# PPME1 Pectinesterase PPME1 in Arabidopsis thaliana

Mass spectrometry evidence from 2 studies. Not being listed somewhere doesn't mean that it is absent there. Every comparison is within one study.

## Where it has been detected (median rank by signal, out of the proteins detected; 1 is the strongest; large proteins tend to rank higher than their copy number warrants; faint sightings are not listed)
- seed	no. 4100 of 7800 (1 study)

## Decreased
- seeds of Arabidopsis thaliana accession Col-0 | imbibed (48 h) vs after-ripened seeds, monosomal fraction | quantified only in Col AR mono (n=3)
- seeds of Arabidopsis thaliana accession Col-0 | imbibed (48 h) vs freshly harvested seeds, polysomal fraction | quantified only in Col FH poly (n=3)